## Homo sapiens HSPA6 – Heat shock 70 kDa protein 6 [P17066] (entries 1 to 212 of 424)

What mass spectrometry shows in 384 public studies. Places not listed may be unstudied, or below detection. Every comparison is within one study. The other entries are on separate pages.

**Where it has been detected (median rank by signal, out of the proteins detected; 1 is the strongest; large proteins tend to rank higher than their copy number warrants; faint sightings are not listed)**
skin tumor — #34 of 6500 (1 study)
AGS cells — #33 of 5200 (2 studies, 31 to 35)
Merkel cell carcinoma xenograft tumor (Homo sapiens with Mus musculus) — #63 of 11000 (1 study)
CD8+ CAR-T cells — #50 of 6400 (1 study)
patient-derived tumoroids — #52 of 6600 (1 study)
intrahepatic cholangiocarcinoma cell lines — #39 of 2700 (1 study)
head and neck squamous cell carcinoma tumor — #73 of 9200 (1 study)
HMy2.C1R cells — #68 of 7700 (1 study)
intestinal organoid monolayers (Homo sapiens with microbial community) — #62 of 6300 (1 study)
colon organoids — #69 of 7400 (1 study)
epidermal keratinocytes — #48 of 3400 (2 studies, 42 to 53)
endometrium — #52 of 4000 (1 study)
RCC4 cells — #66 of 6300 (1 study)
temporal lobe — #52 of 3800 (1 study)
occipital cortex — #53 of 3800 (1 study)
TT cells — #81 of 8100 (1 study)
intermediate monocytes — #64 of 4100 (1 study)
bile duct — #68 of 4600 (1 study)
transplanted colon organoids — #71 of 4700 (1 study)
placenta — #53 of 2500 (1 study)
choroid plexus organoids — #91 of 6300 (1 study)
OVSAHO cells — #81 of 5000 (1 study)
NCI-H292 cells — #90 of 6000 (1 study)
breast tumor — #66 of 2900 (3 studies, 49 to 200)
parietal cortex — #76 of 3700 (1 study)
medulla oblongata — #68 of 2900 (1 study)
cerebral cortex — #100 of 5500 (3 studies, 53 to 780)
articular chondrocytes — #120 of 7200 (1 study)
seminal vesicle — #60 of 1800 (1 study)
iPSC-derived midbrain progenitor cells — #120 of 6700 (1 study)
anus — #73 of 2600 (1 study)
endometrial organoids — #50 of 1100 (1 study)
EGI-1 cells — #120 of 5800 (1 study)
stratum corneum — #93 of 3500 (1 study)
embryo — #55 of 1200 (1 study)
Expi293F cells — #100 of 3400 (1 study)
tumor interstitial fluid — #83 of 2200 (1 study)
DU145 cells — #140 of 6000 (1 study)
HepG2 cells — #170 of 7900 (8 studies, middle half 99 to 2300)
UMRC-2 cells — #96 of 2400 (1 study)
KYSE-270 cells — #180 of 8300 (1 study)
aortic smooth muscle cells — #140 of 5300 (1 study)
SU.86.86 cells — #190 of 7900 (1 study)
OE19 cells — #120 of 3200 (1 study)
SCC13 cells — #140 of 4400 (1 study)
A549-ACE2 cells (Homo sapiens with Severe acute respiratory syndrome coronavirus 2) — #160 of 5200 (1 study)
CaOV3 cells — #160 of 5000 (1 study)
cardiac endothelial cells — #200 of 8400 (1 study)
Mast97 cells — #210 of 8700 (1 study)
motor cortex — #130 of 3000 (1 study)
COR-L24 cells — #210 of 8500 (1 study)
LNCaP AI cells — #190 of 6700 (1 study)
T-REx-293 cells — #200 of 7100 (2 studies, 64 to 330)
MAST109 cells — #220 of 8700 (1 study)
A549-ACE2 cells — #170 of 5100 (1 study)
blood outgrowth endothelial cells — #220 of 8300 (1 study)
lung endothelial cells — #230 of 8500 (1 study)
liver endothelial cells — #230 of 8400 (1 study)
thyroid gland — #160 of 4000 (1 study)
SiHa cells — #95 of 1400 (1 study)
tonsil — #120 of 2200 (1 study)
NCI-H660 cells — #250 of 9500 (1 study)
Huh1 cells — #200 of 5900 (2 studies)
kidney endothelial cells — #250 of 8500 (1 study)
MelJuso cells — #160 of 3400 (1 study)
blood neutrophils — #170 of 4100 (5 studies, 72 to 1400)
KCNR cells — #260 of 8700 (1 study)
trigeminal ganglion — #130 of 2300 (1 study)
brain endothelial cells — #260 of 8500 (1 study)
Ewing sarcoma cells — #250 of 7300 (1 study)
dentate gyrus — #200 of 4900 (1 study)
melanoma cells — #230 of 6100 (2 studies, 79 to 380)
aortic endothelial cells — #280 of 8600 (1 study)
dental pulp stem cells — #200 of 4400 (1 study)
BeWo b30 cells — #200 of 4000 (1 study)
HUVEC — #290 of 8500 (3 studies, 250 to 3700)
HepaRG cells — #150 of 2200 (2 studies, 140 to 160)
temporal cortex — #210 of 4300 (1 study)
tear fluid — #140 of 1800 (3 studies, 100 to 220)
NIH:OVCAR-3 cells — #230 of 4900 (1 study)
SK-N-SH cells (Homo sapiens with West Nile virus) — #190 of 3200 (1 study)
appendix — #160 of 2000 (1 study)
left ventricle myocardium — #180 of 2700 (1 study)
brain — #240 of 4500 (4 studies, 80 to 710)
C3A cells — #210 of 3400 (1 study)
cardiac organoids — #220 of 3700 (1 study)
C-33 A cells — #130 of 1400 (1 study)
H4 neuroglioma cells — #220 of 3500 (1 study)
Mono-Mac-6 cells — #290 of 6000 (1 study)
THP-1 macrophages — #280 of 5500 (5 studies, 26 to 3000)
myocardium — #200 of 2800 (1 study)
KMS-34 cells — #270 of 4700 (1 study)
IMR-32 cells — #230 of 3200 (1 study)
colon submucosa/wall — #230 of 3000 (1 study)
liver — #290 of 5000 (10 studies, middle half 82 to 870)
OCI cells — #220 of 2600 (1 study)
RPMI 8226 cells — #290 of 4900 (1 study)
HFF-1 cells (Homo sapiens with Human betaherpesvirus 5) — #310 of 5100 (1 study)
myoblasts — #260 of 3400 (1 study)
U2OS cells — #360 of 6600 (7 studies, 200 to 6200)
iPSC-derived astrocytes — #380 of 6900 (2 studies, 320 to 440)
microglia — #390 of 7200 (1 study)
KG-1a cells — #360 of 6000 (1 study)
MIA PaCa-2 cells — #380 of 6800 (5 studies, 110 to 3800)
type 1 skeletal muscle fibers — #200 of 1900 (1 study)
white matter — #210 of 2000 (4 studies, 82 to 520)
type 2 skeletal muscle fibers — #210 of 1900 (1 study)
brainstem — #300 of 4000 (1 study)
OCI-AML3 cells — #390 of 6000 (1 study)
PLB-985 cells — #380 of 5900 (1 study)
Kasumi-1 cells — #400 of 5900 (1 study)
intestine — #260 of 2600 (1 study)
HFFF-TERT fibroblasts (Homo sapiens with human cytomegalovirus) — #400 of 5800 (1 study)
SK-N-BE(2) cells (Homo sapiens with Human alphaherpesvirus 3) — #390 of 5600 (1 study)
heart — #240 of 2000 (3 studies, 68 to 2200)
SK-N-BE(2) cells — #440 of 6600 (2 studies, 410 to 460)
glioblastoma stem cells — #270 of 2500 (1 study)
HaCaT cells — #350 of 3900 (3 studies, 310 to 2000)
HSC-6 cells — #320 of 3200 (1 study)
iPSC-derived endothelial cells — #460 of 6700 (1 study)
right ventricle myocardium — #290 of 2600 (1 study)
AC16 cells (Homo sapiens with Severe acute respiratory syndrome coronavirus 2) — #380 of 4400 (1 study)
NCI-H1650 cells — #340 of 3300 (1 study)
IMR-90 cells — #530 of 8100 (1 study)
SCC-25 cells — #340 of 3300 (1 study)
prostate cancer cells — #450 of 5800 (2 studies, 52 to 850)
JHOC-5 cells — #420 of 5100 (1 study)
KG-1 cells — #460 of 6000 (1 study)
CD34+ hematopoietic stem/progenitor cells — #510 of 7000 (1 study)
umbilical vein endothelial cells — #390 of 4000 (2 studies, 24 to 760)
skin — #330 of 2700 (5 studies, 130 to 1500)
HEK293T cells — #500 of 6400 (17 studies, middle half 170 to 1500)
SET-2 cells — #490 of 5900 (1 study)
left atrium — #460 of 5300 (1 study)
MCF7-TR cells — #230 of 1300 (1 study)
kidney — #340 of 2600 (4 studies, 190 to 3800)
OCI-AML5 cells — #510 of 5900 (1 study)
peripheral blood leukemia cells — #500 of 5600 (3 studies, 480 to 510)
right atrium — #500 of 5300 (1 study)
medulloblastoma — #600 of 7200 (1 study)
fibroblasts (Homo sapiens with human cytomegalovirus) — #600 of 6600 (1 study)
left ventricle — #530 of 5000 (5 studies, 170 to 3600)
memory T cells — #570 of 5500 (1 study)
KKU-100 cells — #87 of 130 (1 study)
pancreatic cancer cells — #620 of 6300 (1 study)
myoblasts (Homo sapiens with Zika virus) — #450 of 3300 (1 study)
VL-17A cells — #680 of 6100 (1 study)
thyroid — #400 of 2000 (2 studies, 110 to 680)
cultured cancer cells — #810 of 8300 (1 study)
skin organoid epidermis — #750 of 7100 (1 study)
platelet-rich fibrin — #120 of 180 (1 study)
KURAMOCHI cells — #660 of 5100 (1 study)
Hs 578T cells — #700 of 5500 (1 study)
ovary — #570 of 3600 (2 studies, 71 to 1100)
fibroblasts (Homo sapiens with Human betaherpesvirus 5) — #790 of 6900 (1 study)
ES-2 cells — #680 of 4800 (1 study)
MM.1S cells — #760 of 5900 (3 studies, 310 to 1100)
melanoma tumor — #520 of 2700 (1 study)
Flp-In T-REx 293 cells — #930 of 8300 (1 study)
SH-SY5Y cells — #980 of 8700 (5 studies, 36 to 3700)
naive T cells — #770 of 5400 (1 study)
SW1463 cells — #980 of 8600 (1 study)
HEK293 cells — #880 of 6000 (19 studies, middle half 150 to 2300)
breast milk — #250 of 460 (1 study)
BEAS-2B cells — #600 of 2600 (1 study)
frontal cortex — #860 of 5300 (2 studies, 50 to 1700)
mobilized peripheral blood CD34+ cells — #1100 of 8300 (1 study)
meninges — #680 of 3100 (1 study)
iPSC-derived midbrain dopaminergic neurons — #1000 of 6800 (2 studies, 80 to 2000)
UT-7 cells — #1100 of 5900 (1 study)
prostate tumor xenograft — #540 of 1500 (1 study)
HFFF-TERT fibroblasts (Homo sapiens with Human betaherpesvirus 5) — #1200 of 7000 (2 studies, 560 to 1900)
blood serum — #310 of 450 (1 study)
MD55A3 cells — #1300 of 7700 (1 study)
NB4 cells — #1200 of 6000 (1 study)
ML-2 cells — #1200 of 5800 (1 study)
KM12L4a cells — #1200 of 5600 (1 study)
IGROV1 cells — #1200 of 5200 (1 study)
coronary artery endothelial cells — #1100 of 4800 (1 study)
nasal epithelium ALI culture — #1100 of 4300 (1 study)
seminal plasma — #460 of 780 (1 study)
nasal epithelium ALI culture (Homo sapiens with Severe acute respiratory syndrome coronavirus 2) — #1100 of 4300 (1 study)
adrenal gland — #1500 of 6300 (3 studies, 47 to 2000)
bone marrow plasma cells — #1300 of 3900 (1 study)
MO3.13 cells — #740 of 1300 (2 studies, 580 to 900)
induced neurons — #1400 of 4600 (2 studies, 1300 to 1500)
heart left ventricle — #1400 of 4300 (4 studies, 180 to 4700)
DLD-1 cells — #1900 of 7800 (2 studies, 160 to 3600)
ovarian tumor — #1900 of 8100 (2 studies, 390 to 3400)
RPE1 cells — #1400 of 4300 (2 studies, 310 to 2500)
HFFF-TERT fibroblasts — #1800 of 6900 (2 studies, 1700 to 1800)
HFFF-TERT fibroblasts (Homo sapiens with Vaccinia virus) — #1900 of 6900 (2 studies, 1800 to 2000)
pancreatic duct-like organoids — #1600 of 5000 (2 studies, 690 to 2600)
semen — #1000 of 1800 (1 study)
SCaBER cells — #1800 of 5400 (1 study)
OVCAR-8 cells — #1900 of 6000 (1 study)
urinary bladder — #990 of 1600 (1 study)
K562 cells — #2100 of 7000 (7 studies, 17 to 4800)
lymphoma cell lines — #2400 of 9100 (1 study)
embryonic stem cells — #2400 of 8300 (2 studies, 110 to 4600)
Ramos cells — #2200 of 6800 (1 study)
testis — #1200 of 2000 (1 study)
OV81.2 cells — #2400 of 7200 (1 study)
Jurkat cells — #2500 of 7500 (5 studies, 490 to 4000)
decidua — #1300 of 1900 (1 study)
lymph node — #1300 of 2000 (1 study)
PEO1 cells — #2400 of 6300 (1 study)
HFF-1 cells — #2600 of 7200 (2 studies, 510 to 4700)
fibroblasts — #2600 of 7000 (2 studies, 2000 to 3100)
cortical organoids — #1700 of 3000 (2 studies, 140 to 3300)
A2780 cells — #2400 of 6100 (2 studies, 1100 to 3800)
OVCAR-3 cells — #3000 of 8700 (2 studies, 2500 to 3500)